Sus scrofa NAT8, N-acetyltransferase domain-containing protein

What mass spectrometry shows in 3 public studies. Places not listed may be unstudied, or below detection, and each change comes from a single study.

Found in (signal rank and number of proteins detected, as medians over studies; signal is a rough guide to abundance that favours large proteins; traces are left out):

- kidney	#770 of 3300 (1 study)
- pancreas	#1800 of 6900 (1 study)
- liver	#1800 of 5600 (1 study)